## Phloem exudate proteome of HLB-susceptible Citrinae: sweet orange and trifoliate orange

Phloem exudates were collected by EDTA-facilitated exudation from healthy, CLas-free sweet orange (Citrus sinensis) and trifoliate orange (Poncirus trifoliata), two Citrinae species classed as susceptible to Huanglongbing (citrus greening) in this study, although trifoliate orange is often reported elsewhere as tolerant. The disease is caused by the phloem-limited bacterium Candidatus Liberibacter asiaticus, so the phloem is the compartment where any constitutive defence would act. Proteins were identified and quantified label-free against the sweet orange reference proteome.

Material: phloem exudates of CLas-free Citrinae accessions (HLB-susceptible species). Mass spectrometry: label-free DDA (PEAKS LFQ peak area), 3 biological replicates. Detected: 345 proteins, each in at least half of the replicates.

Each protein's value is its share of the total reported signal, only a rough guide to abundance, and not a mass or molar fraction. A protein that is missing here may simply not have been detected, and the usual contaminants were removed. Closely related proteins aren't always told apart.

| Rank | Gene name | Description | Amount (ppm) |
| --- | --- | --- | --- |
| 1 | CISIN_1g031474mg | Uncharacterized protein | 210000 |
| 2 | CISIN_1g039412mg | Peptidase A1 domain-containing protein | 140000 |
| 3 | CISIN_1g011464mg | Adenosylhomocysteinase | 41000 |
| 4 | CISIN_1g007703mg | Malic enzyme | 39000 |
| 5 | CISIN_1g004509mg | Transketolase | 22000 |
| 6 | CISIN_1g0228181mg | Lactoylglutathione lyase | 18000 |
| 7 | CISIN_1g0202292mg | Meth_synt_1 domain-containing protein | 16000 |
| 8 | CISIN_1g027907mg | Dehydroascorbate reductase | 11000 |
| 9 | CISIN_1g018811mg | Peroxidase | 11000 |
| 10 | CISIN_1g035767mg | FAS1 domain-containing protein | 11000 |
| 11 | CISIN_1g025092mg | PsbP domain-containing protein | 11000 |
| 12 | CISIN_1g0318371mg | Superoxide dismutase | 10000 |
| 13 | CISIN_1g0192781mg | Peroxidase | 10000 |
| 14 | CISIN_1g009149mg | Plastocyanin-like domain-containing protein | 8600 |
| 15 | CISIN_1g033664mg | Stress-response A/B barrel domain-containing protein | 7900 |
| 16 | CISIN_1g032726mg | Uncharacterized protein | 7700 |
| 17 | CISIN_1g0059551mg | Uncharacterized protein | 7700 |
| 18 | CISIN_1g044386mg | Catalase | 7400 |
| 19 | CISIN_1g013734mg | Pectin acetylesterase | 7400 |
| 20 | CISIN_1g012806mg | Aldedh domain-containing protein | 7200 |
| 21 | CISIN_1g015111mg | D-fructose-1 6-bisphosphate 1-phosphohydrolase | 6800 |
| 22 | CISIN_1g045943mg | NmrA domain-containing protein | 6700 |
| 23 | CISIN_1g013743mg | Uncharacterized protein | 6500 |
| 24 | CISIN_1g012172mg | UTP--glucose-1-phosphate uridylyltransferase | 6500 |
| 25 | CISIN_1g036444mg | GST C-terminal domain-containing protein | 6400 |
| 26 | CISIN_1g005099mg | Uncharacterized protein | 6400 |
| 27 | CISIN_1g048388mg | ATP-diphosphatase | 6300 |
| 28 | CISIN_1g003980mg | Fn3_like domain-containing protein | 5900 |
| 29 | CISIN_1g007985mg | RuBisCO large subunit-binding protein subunit alpha | 5800 |
| 30 | CISIN_1g030950mg | Plastocyanin | 5700 |
| 31 | CISIN_1g043511mg | GH18 domain-containing protein | 5400 |
| 32 | CISIN_1g0233241mg | S-formylglutathione hydrolase | 5300 |
| 33 | CISIN_1g0242012mg | Thioredoxin-dependent peroxiredoxin | 5300 |
| 34 | CISIN_1g027419mg | Miraculin-like protein 2 | 5100 |
| 35 | CISIN_1g033492mg | Cystatin domain-containing protein | 4900 |
| 36 | CISIN_1g031086mg | 60S ribosomal protein L12 | 4900 |
| 37 | CISIN_1g004054mg | Fn3_like domain-containing protein | 4600 |
| 38 | CISIN_1g008038mg | L-ascorbate oxidase | 4500 |
| 39 | CISIN_1g003661mg | Sucrose synthase | 4500 |
| 40 | CISIN_1g048274mg | Phosphoribulokinase | 4500 |
| 41 | CISIN_1g016265mg | Pterin-binding domain-containing protein | 4500 |
| 42 | CISIN_1g003550mg | Glycerophosphodiester phosphodiesterase | 4400 |
| 43 | CISIN_1g032513mg | Superoxide dismutase | 4300 |
| 44 | CISIN_1g015356mg | FAS1 domain-containing protein | 4300 |
| 45 | CISIN_1g017216mg | Epimerase domain-containing protein | 4100 |
| 46 | CISIN_1g036208mg | Heat shock protein 70 | 4000 |
| 47 | CISIN_1g015812mg | Subtilisin-like protease fibronectin type-III domain-containing protein | 3900 |
| 48 | CISIN_1g021904mg | Inositol-1-monophosphatase | 3900 |
| 49 | CISIN_1g019445mg | Glyceraldehyde-3-phosphate dehydrogenase | 3800 |
| 50 | CISIN_1g038680mg | HIT domain-containing protein | 3700 |
| 51 | CISIN_1g007313mg | RuBisCO large subunit-binding protein subunit beta, chloroplastic | 3700 |
| 52 | CISIN_1g001531mg | Glycine cleavage system P protein | 3700 |
| 53 | CISIN_1g0192782mg | Peroxidase | 3500 |
| 54 | CISIN_1g009418mg | Pectinesterase | 3400 |
| 55 | CISIN_1g018395mg | Cupin type-1 domain-containing protein | 3400 |
| 56 | CISIN_1g0261831mg | Peroxidase | 3400 |
| 57 | CISIN_1g007327mg | ATP citrate synthase | 3400 |
| 58 | CISIN_1g008113mg | Peptidylprolyl isomerase | 3300 |
| 59 | CISIN_1g017492mg | (S)-2-hydroxy-acid oxidase | 3300 |
| 60 | CISIN_1g025525mg | Allene-oxide cyclase | 3300 |
| 61 | CISIN_1g016941mg | Phytocyanin domain-containing protein | 3300 |
| 62 | CISIN_1g036559mg | Bet_v_1 domain-containing protein | 3200 |
| 63 | CISIN_1g019870mg | 33 kDa subunit of oxygen evolving system of photosystem II | 3100 |
| 64 | rbcS | Ribulose bisphosphate carboxylase small subunit | 3100 |
| 65 | CISIN_1g027919mg | Germin-like protein | 3000 |
| 66 | CISIN_1g022390mg | Sedoheptulose-1,7-bisphosphatase, chloroplastic | 3000 |
| 67 | CISIN_1g033149mg | HIT domain-containing protein | 2900 |
| 68 | CISIN_1g016748mg | Fructose-bisphosphate aldolase | 2900 |
| 69 | CISIN_1g040813mg | Phosphoglycerate kinase | 2900 |
| 70 | CISIN_1g0092461mg | Heat shock protein 70 | 2800 |
| 71 | CISIN_1g023352mg | Acid phosphatase | 2700 |
| 72 | CISIN_1g031700mg | Bet_v_1 domain-containing protein | 2600 |
| 73 | P49043 | Vacuolar-processing enzyme | 2500 |
| 74 | CISIN_1g010520mg | Aldehyde dehydrogenase (NAD(+)) | 2500 |
| 75 | CISIN_1g000645mg | Tripeptidyl-peptidase II | 2500 |
| 76 | CISIN_1g031084mg | Glutathione transferase | 2400 |
| 77 | chi1 | Chitinase CHI1 | 2400 |
| 78 | CISIN_1g044801mg | GH18 domain-containing protein | 2400 |
| 79 | CISIN_1g006359mg | Xaa-Pro aminopeptidase | 2300 |
| 80 | CISIN_1g027629mg | Alpha-D-phosphohexomutase alpha/beta/alpha domain-containing protein | 2300 |
| 81 | CISIN_1g013841mg | FAS1 domain-containing protein | 2200 |
| 82 | CISIN_1g006872mg | beta-glucosidase | 2200 |
| 83 | CISIN_1g009475mg | Mannan endo-1 4-beta-mannosidase | 2200 |
| 84 | CISIN_1g021153mg | GST C-terminal domain-containing protein | 2200 |
| 85 | CISIN_1g011045mg | Peptidase A1 domain-containing protein | 2200 |
| 86 | CISIN_1g011942mg | Phosphoglycerate kinase | 2200 |
| 87 | CISIN_1g008762mg | Heparanase-like protein 3 | 2100 |
| 88 | CISIN_1g037639mg | GH18 domain-containing protein | 2100 |
| 89 | CISIN_1g029866mg | Thioredoxin domain-containing protein | 2100 |
| 90 | CISIN_1g017504mg | Pyruvate dehydrogenase E1 component subunit beta | 2100 |
| 91 | CISIN_1g008033mg | CRAL-TRIO domain-containing protein | 2100 |
| 92 | CISIN_1g048464mg | Bulb-type lectin domain-containing protein | 2000 |
| 93 | CISIN_1g018474mg | Str_synth domain-containing protein | 2000 |
| 94 | CISIN_1g026175mg | Proteasome subunit beta | 1900 |
| 95 | CISIN_1g044734mg | Pectinesterase | 1900 |
| 96 | CISIN_1g0190621mg | UDP-glucuronate decarboxylase | 1800 |
| 97 | CISIN_1g018873mg | Peroxidase | 1800 |
| 98 | CISIN_1g003165mg | Tr-type G domain-containing protein | 1800 |
| 99 | CISIN_1g003056mg | Uncharacterized protein | 1800 |
| 100 | CISIN_1g030642mg | Glyco_hydro_19_cat domain-containing protein | 1700 |
| 101 | CISIN_1g025390mg | Phytocyanin domain-containing protein | 1700 |
| 102 | CISIN_1g006381mg | Heat shock protein 70 | 1700 |
| 103 | CISIN_1g016978mg | S-(hydroxymethyl)glutathione dehydrogenase | 1700 |
| 104 | CISIN_1g0099912mg | Amidase domain-containing protein | 1700 |
| 105 | CISIN_1g0246272mg | CBM-cenC domain-containing protein | 1700 |
| 106 | CISIN_1g0163112mg | SERPIN domain-containing protein | 1600 |
| 107 | CISIN_1g0260372mg | Thaumatin-like protein | 1600 |
| 108 | CISIN_1g0037002mg | M16C_associated domain-containing protein | 1500 |
| 109 | CISIN_1g029530mg | 40S ribosomal protein S7 | 1500 |
| 110 | CISIN_1g027335mg | Thaumatin-like protein | 1500 |
| 111 | CISIN_1g0268311mg | DJ-1_PfpI domain-containing protein | 1500 |
| 112 | CISIN_1g030945mg | Ribosomal_L23eN domain-containing protein | 1400 |
| 113 | CISIN_1g009278mg | STI1 domain-containing protein | 1400 |
| 114 | CISIN_1g0438232mg | Aldo_ket_red domain-containing protein | 1400 |
| 115 | CISIN_1g0260302mg | Lactoylglutathione lyase | 1400 |
| 116 | CISIN_1g003076mg | Beta-galactosidase | 1400 |
| 117 | CISIN_1g0090751mg | Polygalacturonase | 1300 |
| 118 | CISIN_1g018955mg | Glucan endo-1 3-beta-D-glucosidase | 1200 |
| 119 | CISIN_1g022579mg | M20_dimer domain-containing protein | 1200 |
| 120 | CISIN_1g020797mg | Epimerase domain-containing protein | 1200 |
| 121 | CISIN_1g020951mg | Peroxidase | 1200 |
| 122 | CISIN_1g018246mg | PKS_ER domain-containing protein | 1100 |
| 123 | CISIN_1g020412mg | Peroxidase | 1100 |
| 124 | PFP-ALPHA | Pyrophosphate--fructose 6-phosphate 1-phosphotransferase subunit alpha | 1100 |
| 125 | CISIN_1g010880mg | Carboxypeptidase | 1100 |
| 126 | CISIN_1g016039mg | Phenylalanine ammonia-lyase | 1100 |
| 127 | CISIN_1g017236mg | [Acyl-carrier-protein] S-malonyltransferase | 970 |
| 128 | CISIN_1g017767mg | DUF642 domain-containing protein | 960 |
| 129 | CISIN_1g023621mg | Superoxide dismutase | 920 |
| 130 | CISIN_1g015153mg | Esterase | 910 |
| 131 | CISIN_1g001826mg | Alanine--tRNA ligase | 900 |
| 132 | CISIN_1g023956mg | Ferritin | 890 |
| 133 | CISIN_1g004010mg | Subtilisin-like protease | 870 |
| 134 | CISIN_1g020390mg | ribose-phosphate diphosphokinase | 860 |
| 135 | CISIN_1g020168mg | Uncharacterized protein | 850 |
| 136 | CISIN_1g0115012mg | 6-phosphogluconate dehydrogenase decarboxylating | 850 |
| 137 | atpB | ATP synthase subunit beta, chloroplastic | 840 |
| 138 | CISIN_1g028808mg | Glutaredoxin-dependent peroxiredoxin | 840 |
| 139 | CISIN_1g008722mg | Pectinesterase | 830 |
| 140 | CISIN_1g0277371mg | Glutathione transferase | 820 |
| 141 | CISIN_1g010963mg | Aldedh domain-containing protein | 810 |
| 142 | CISIN_1g018080mg | UDP-arabinopyranose mutase | 800 |
| 143 | CISIN_1g031294mg | Glycine cleavage system H protein | 790 |
| 144 | CISIN_1g0197552mg | Glucan endo-1 3-beta-D-glucosidase | 790 |
| 145 | CISIN_1g016178mg | Transaldolase | 790 |
| 146 | CISIN_1g003492mg | Sucrose synthase | 780 |
| 147 | CISIN_1g019790mg | PKS_ER domain-containing protein | 770 |
| 148 | CISIN_1g0090752mg | Pectate_lyase_3 domain-containing protein | 750 |
| 149 | CISIN_1g0219951mg | 2-Hacid_dh_C domain-containing protein | 730 |
| 150 | CISIN_1g020187mg | Chitin-binding type-1 domain-containing protein | 720 |
| 151 | CISIN_1g018568mg | Pept_C1 domain-containing protein | 720 |
| 152 | CISIN_1g007456mg | Malic enzyme | 720 |
| 153 | CISIN_1g037000mg | HP domain-containing protein | 700 |
| 154 | CISIN_1g014216mg | Protein disulfide-isomerase | 690 |
| 155 | CISIN_1g013478mg | Glutamine synthetase | 670 |
| 156 | CISIN_1g029605mg | 40S ribosomal protein S7 | 670 |
| 157 | CISIN_1g029991mg | RNase III domain-containing protein | 660 |
| 158 | CISIN_1g015746mg | Epimerase domain-containing protein | 650 |
| 159 | CISIN_1g008996mg | Acetyltransferase component of pyruvate dehydrogenase complex | 650 |
| 160 | CISIN_1g037845mg | Actin | 640 |
| 161 | CISIN_1g0094072mg | Methylmalonate-semialdehyde dehydrogenase (CoA acylating) | 640 |
| 162 | CISIN_1g008576mg | 3-hydroxyacyl-CoA dehydrogenase | 630 |
| 163 | CISIN_1g017636mg | DUF642 domain-containing protein | 620 |
| 164 | hsp90 | Hsp90 | 610 |
| 165 | CISIN_1g0453962mg | Calreticulin | 590 |
| 166 | CISIN_1g007610mg | Beta-hexosaminidase | 570 |
| 167 | CISIN_1g010129mg | Peptidase A1 domain-containing protein | 570 |
| 168 | CISIN_1g044737mg | STI1 domain-containing protein | 560 |
| 169 | CISIN_1g0022561mg | Glycoside hydrolase family 31 N-terminal domain-containing protein | 560 |
| 170 | CISIN_1g047180mg | Aspartate aminotransferase | 550 |
| 171 | CISIN_1g011482mg | Peptidase A1 domain-containing protein | 550 |
| 172 | CISIN_1g021826mg | Phosphate-induced protein 1 | 550 |
| 173 | CISIN_1g003601mg | Methionyl-tRNA synthetase | 540 |
| 174 | CISIN_1g034261mg | Cysteine proteinase inhibitor | 540 |
| 175 | CISIN_1g0128612mg | Carboxypeptidase | 540 |
| 176 | CISIN_1g013883mg | Aminotran_1_2 domain-containing protein | 540 |
| 177 | CISIN_1g006587mg | Alpha-galactosidase | 540 |
| 178 | CISIN_1g027122mg | Uncharacterized protein | 530 |
| 179 | CISIN_1g0087141mg | dihydrolipoyl dehydrogenase | 530 |
| 180 | CISIN_1g009035mg | Aldedh domain-containing protein | 530 |
| 181 | CISIN_1g039468mg | SWIM-type domain-containing protein | 510 |
| 182 | CISIN_1g008815mg | WPP domain-containing protein | 510 |
| 183 | CISIN_1g017597mg | Inositol-1-monophosphatase | 500 |
| 184 | CISIN_1g0276992mg | Lactamase_B domain-containing protein | 490 |
| 185 | CISIN_1g003947mg | Sucrose synthase | 490 |
| 186 | CISIN_1g007112mg | Malic enzyme | 490 |
| 187 | CISIN_1g047288mg | Pectinesterase | 480 |
| 188 | CISIN_1g005564mg | Assimilatory sulfite reductase (ferredoxin) | 480 |
| 189 | CISIN_1g009283mg | L-ascorbate oxidase | 480 |
| 190 | CISIN_1g0022562mg | Uncharacterized protein | 480 |
| 191 | CISIN_1g033108mg | Phytocyanin domain-containing protein | 470 |
| 192 | CISIN_1g0453961mg | Calreticulin | 460 |
| 193 | GSTU2 | Glutathione S-transferase Tau2 | 450 |
| 194 | CISIN_1g013527mg | BAHD acyltransferase DCR | 440 |
| 195 | CISIN_1g016237mg | DJ-1/PfpI domain-containing protein | 440 |
| 196 | CISIN_1g005370mg | HATPase_c domain-containing protein | 430 |
| 197 | CISIN_1g017263mg | PMR5N domain-containing protein | 420 |
| 198 | CISIN_1g021048mg | Gnk2-homologous domain-containing protein | 420 |
| 199 | CISIN_1g022973mg | Gnk2-homologous domain-containing protein | 420 |
| 200 | CISIN_1g010460mg | Inositol-3-phosphate synthase | 400 |
| 201 | CISIN_1g025043mg | Saposin A-type domain-containing protein | 400 |
| 202 | CISIN_1g046258mg | Clp R domain-containing protein | 400 |
| 203 | CISIN_1g015424mg | Indole-3-glycerol-phosphate synthase | 390 |
| 204 | CISIN_1g048467mg | Aldo_ket_red domain-containing protein | 390 |
| 205 | CISIN_1g022424mg | Ribosomal_L18_c domain-containing protein | 390 |
| 206 | CISIN_1g0366031mg | Peptidase_M1 domain-containing protein | 380 |
| 207 | CISIN_1g040458mg | Subtilisin-like protease | 380 |
| 208 | CISIN_1g004525mg | Beta-galactosidase | 370 |
| 209 | CISIN_1g018508mg | HpcH_HpaI domain-containing protein | 370 |
| 210 | CISIN_1g009544mg | Importin subunit alpha | 370 |
| 211 | CISIN_1g025155mg | Allene-oxide cyclase | 360 |
| 212 | CISIN_1g034296mg | Translation elongation factor EF1B beta/delta subunit guanine nucleotide exchange domain-containing protein | 360 |
| 213 | CISIN_1g031174mg | Aldo_ket_red domain-containing protein | 350 |
| 214 | CISIN_1g019448mg | Adenosine kinase | 350 |
| 215 | CISIN_1g013216mg | N-acyl-L-amino-acid amidohydrolase | 350 |
| 216 | CISIN_1g022657mg | 4-diphosphocytidyl-2C-methyl-D-erythritol synthase | 350 |
| 217 | CISIN_1g018270mg | Protein disulfide-isomerase | 340 |
| 218 | CISIN_1g019580mg | CN hydrolase domain-containing protein | 340 |
| 219 | CISIN_1g017153mg | Aspartate-semialdehyde dehydrogenase | 330 |
| 220 | CISIN_1g008215mg | Eukaryotic translation initiation factor 3 subunit D | 330 |
| 221 | CISIN_1g031135mg | Nascent polypeptide-associated complex subunit beta | 330 |
| 222 | CISIN_1g0328432mg | Uncharacterized protein | 330 |
| 223 | CISIN_1g008945mg | Beta-hexosaminidase | 330 |
| 224 | CISIN_1g015465mg | Obg-like ATPase 1 | 320 |
| 225 | CISIN_1g033334mg | Uncharacterized protein | 310 |
| 226 | CISIN_1g014834mg | Acetohydroxy-acid reductoisomerase | 310 |
| 227 | CISIN_1g029019mg | Aldedh domain-containing protein | 310 |
| 228 | CISIN_1g0356442mg | GDSL esterase/lipase | 310 |
| 229 | CISIN_1g0075041mg | ACOX domain-containing protein | 300 |
| 230 | CISIN_1g038078mg | UDP-arabinopyranose mutase | 300 |
| 231 | CISIN_1g020608mg | Epimerase domain-containing protein | 300 |
| 232 | CISIN_1g044559mg | Pyruvate decarboxylase | 300 |
| 233 | CISIN_1g042826mg | Glutathione transferase | 300 |
| 234 | CISIN_1g029362mg | Large ribosomal subunit protein uL6 alpha-beta domain-containing protein | 290 |
| 235 | CISIN_1g015029mg | SGT1 | 290 |
| 236 | CISIN_1g003005mg | Peptidase S8/S53 domain-containing protein | 290 |
| 237 | CISIN_1g0430221mg | NAD_binding_1 domain-containing protein | 280 |
| 238 | CISIN_1g030603mg | Peptidyl-prolyl cis-trans isomerase | 280 |
| 239 | CISIN_1g0122372mg | Carboxypeptidase | 280 |
| 240 | CISIN_1g020726mg | Uncharacterized protein | 280 |
| 241 | CISIN_1g022158mg | Lactamase_B domain-containing protein | 280 |
| 242 | CISIN_1g004261mg | Subtilisin-like protease | 280 |
| 243 | CISIN_1g022834mg | Uncharacterized protein | 280 |
| 244 | CISIN_1g030573mg | Peptidylprolyl isomerase | 270 |
| 245 | CISIN_1g0098681mg | Glycerol kinase | 270 |
| 246 | CISIN_1g031783mg | Ubiquitin-conjugating enzyme 13 | 270 |
| 247 | CISIN_1g020001mg | Red chlorophyll catabolite reductase | 270 |
| 248 | CISIN_1g017684mg | Uncharacterized protein | 260 |
| 249 | CISIN_1g037982mg | PMEI domain-containing protein | 260 |
| 250 | CISIN_1g044104mg | Glycine cleavage system H protein | 260 |
| 251 | CISIN_1g009774mg | Probable bifunctional methylthioribulose-1-phosphate dehydratase/enolase-phosphatase E1 | 260 |
| 252 | CISIN_1g010179mg | V-ATPase 69 kDa subunit | 260 |
| 253 | CISIN_1g010403mg | 3-isopropylmalate dehydratase | 250 |
| 254 | CISIN_1g0194372mg | D-fructose-1 6-bisphosphate 1-phosphohydrolase | 240 |
| 255 | CISIN_1g039449mg | Haloacid dehalogenase-like hydrolase domain-containing protein 3 | 240 |
| 256 | CISIN_1g017089mg | Actin | 240 |
| 257 | CISIN_1g039882mg | Leucyl-tRNA synthetase | 240 |
| 258 | P83948 | Pectinesterase 3 | 240 |
| 259 | CISIN_1g021388mg | Uncharacterized protein | 240 |
| 260 | CISIN_1g032233mg | SHMT domain-containing protein | 230 |
| 261 | CISIN_1g0075121mg | D-3-phosphoglycerate dehydrogenase | 230 |
| 262 | CISIN_1g013928mg | Pyruvate dehydrogenase E1 component subunit alpha | 230 |
| 263 | CISIN_1g033564mg | Pentapeptide repeat-containing protein | 230 |
| 264 | CISIN_1g008233mg | Heat shock 70 kDa protein 8 | 230 |
| 265 | CISIN_1g016407mg | C-CAP/cofactor C-like domain-containing protein | 220 |
| 266 | CISIN_1g003169mg | Tr-type G domain-containing protein | 220 |
| 267 | CISIN_1g011590mg | 2-hydroxyacyl-CoA lyase | 210 |
| 268 | CISIN_1g002089mg | Phosphoenolpyruvate carboxylase | 210 |
| 269 | CISIN_1g023541mg | Cyclase family protein | 210 |
| 270 | CISIN_1g026608mg | PsbP domain-containing protein | 210 |
| 271 | CISIN_1g046592mg | Amine oxidase | 200 |
| 272 | CISIN_1g025273mg | (21S)-21-acetoxyl-apo-melianone synthase SDR | 200 |
| 273 | CISIN_1g0121041mg | Glycine hydroxymethyltransferase | 200 |
| 274 | CISIN_1g014993mg | Isovaleryl-CoA dehydrogenase, mitochondrial | 190 |
| 275 | CISIN_1g007936mg | Pyruvate kinase | 190 |
| 276 | CISIN_1g0196392mg | GST N-terminal domain-containing protein | 180 |
| 277 | CISIN_1g020137mg | EF-hand domain-containing protein | 180 |
| 278 | CISIN_1g0132372mg | Elongation factor 1-alpha | 180 |
| 279 | CISIN_1g008610mg | ATP synthase subunit beta | 180 |
| 280 | CISIN_1g019238mg | DJ-1/PfpI domain-containing protein | 180 |
| 281 | CISIN_1g017578mg | LRRNT_2 domain-containing protein | 170 |
| 282 | CISIN_1g046556mg | Succinate dehydrogenase [ubiquinone] flavoprotein subunit mitochondrial | 170 |
| 283 | CISIN_1g004038mg | Tr-type G domain-containing protein | 170 |
| 284 | CISIN_1g009679mg | Importin subunit alpha | 170 |
| 285 | CISIN_1g0026961mg | RPN1_C domain-containing protein | 170 |
| 286 | CISIN_1g029869mg | Lipocln_cytosolic_FA-bd_dom domain-containing protein | 160 |
| 287 | CISIN_1g0029002mg | Coatomer subunit gamma | 160 |
| 288 | CISIN_1g031604mg | Ubiquitin | 160 |
| 289 | atp1 | ATP synthase subunit alpha | 160 |
| 290 | CISIN_1g046809mg | (21S)-21-acetoxyl-apo-melianone synthase SDR | 150 |
| 291 | CISIN_1g024105mg | S5 DRBM domain-containing protein | 150 |
| 292 | CISIN_1g016716mg | 4-(cytidine-5'-diphospho)-2-C-methyl-D-erythritol kinase | 150 |
| 293 | CISIN_1g047555mg | Chloroplast heat shock protein 70 | 150 |
| 294 | CISIN_1g019166mg | CN hydrolase domain-containing protein | 140 |
| 295 | CISIN_1g013861mg | Delta-aminolevulinic acid dehydratase | 140 |
| 296 | CISIN_1g024615mg | L-ascorbate peroxidase | 130 |
| 297 | CISIN_1g001850mg | Alpha-mannosidase | 130 |
| 298 | CISIN_1g012142mg | Dihydrolipoyllysine-residue succinyltransferase | 120 |
| 299 | CISIN_1g000933mg | Coatomer subunit alpha | 120 |
| 300 | CISIN_1g017225mg | Pectinesterase | 120 |
| 301 | CISIN_1g011329mg | Vacuolar proton pump subunit B | 110 |
| 302 | L21AT | Limonoid 21-O-acetyltransferse | 110 |
| 303 | CISIN_1g011487mg | GH18 domain-containing protein | 110 |
| 304 | CISIN_1g007283mg | Uncharacterized protein | 110 |
| 305 | CISIN_1g005031mg | Phenylalanine ammonia-lyase | 110 |
| 306 | CISIN_1g003620mg | Cell division cycle protein 48 | 110 |
| 307 | CISIN_1g011532mg | Glucan endo-1 3-beta-D-glucosidase | 100 |
| 308 | CISIN_1g0159862mg | DUF642 domain-containing protein | 100 |
| 309 | CISIN_1g0042381mg | Protein transport protein SEC23 | 100 |
| 310 | CISIN_1g029750mg | CS domain-containing protein | 99 |
| 311 | CISIN_1g039892mg | Peroxidase | 99 |
| 312 | CISIN_1g0236312mg | ATP-dependent Clp protease proteolytic subunit | 97 |
| 313 | CISIN_1g023424mg | PsbP domain-containing protein | 95 |
| 314 | CISIN_1g0090411mg | Isocitrate dehydrogenase (NADP(+)) | 95 |
| 315 | CISIN_1g0114111mg | Histidinol dehydrogenase | 94 |
| 316 | CISIN_1g010652mg | 6-phosphogluconate dehydrogenase decarboxylating | 83 |
| 317 | CISIN_1g0142942mg | Peptidase A1 domain-containing protein | 81 |
| 318 | CISIN_1g001859mg | 26S proteasome non-ATPase regulatory subunit 1 homolog | 79 |
| 319 | CISIN_1g044309mg | S1 motif domain-containing protein | 79 |
| 320 | CISIN_1g015862mg | Oxidored_FMN domain-containing protein | 78 |
| 321 | CISIN_1g0447211mg | NmrA domain-containing protein | 69 |
| 322 | CISIN_1g016608mg | Pectin acetylesterase | 69 |
| 323 | SDR | (21S)-21-acetoxyl-apo-melianone synthase SDR | 66 |
| 324 | CISIN_1g016534mg | Leucine-rich repeat-containing N-terminal plant-type domain-containing protein | 63 |
| 325 | CISIN_1g007800mg | Pyruvate decarboxylase | 63 |
| 326 | CISIN_1g002323mg | Oxoglutarate dehydrogenase (succinyl-transferring) | 59 |
| 327 | CISIN_1g013280mg | Chorismate synthase | 58 |
| 328 | CISIN_1g007628mg | Cell wall hydroxyproline-rich glycoprotein | 57 |
| 329 | CISIN_1g043296mg | Heat shock protein 70 | 57 |
| 330 | CISIN_1g008527mg | T-complex protein 1 subunit eta | 56 |
| 331 | CISIN_1g001537mg | Phosphoenolpyruvate carboxylase | 55 |
| 332 | CISIN_1g042356mg | Catalase | 53 |
| 333 | O22298 | Endoglucanase | 53 |
| 334 | CISIN_1g010048mg | Glycinamide ribonucleotide synthetase | 50 |
| 335 | CISIN_1g027281mg | Thaumatin-like protein | 49 |
| 336 | CISIN_1g042783mg | 4-coumarate--CoA ligase | 46 |
| 337 | CISIN_1g010398mg | Prolyl-tRNA synthetase | 43 |
| 338 | CISIN_1g007822mg | Microtubule-associated protein MAP65-1a | 41 |
| 339 | CISIN_1g044166mg | Uncharacterized protein | 39 |
| 340 | CISIN_1g010250mg | Uncharacterized protein | 39 |
| 341 | CISIN_1g029536mg | Caffeoyl-CoA O-methyltransferase | 38 |
| 342 | CISIN_1g0095161mg | Aldedh domain-containing protein | 27 |
| 343 | CISIN_1g011659mg | Pectate lyase superfamily protein domain-containing protein | 16 |
| 344 | CISIN_1g013062mg | Tubulin alpha chain | 9.8 |
| 345 | CISIN_1g0098042mg | PFK domain-containing protein | 2.9 |

Values are each protein's share of the total measured intensity, not absolute amounts. Antioxidant enzymes are prominent, including two peroxidases, superoxide dismutases, catalase, dehydroascorbate reductase and a peroxiredoxin, alongside carbohydrate and one-carbon metabolism enzymes such as malic enzyme, transketolase, sucrose synthase and adenosylhomocysteinase. Chloroplast proteins such as PsbP, plastocyanin, phosphoribulokinase and RuBisCO large subunit-binding proteins suggest that EDTA exudates also carry material from cut or damaged neighbouring cells. Because all identifications rely on the sweet orange database, trifoliate orange proteins are only detected where they match their sweet orange homologues.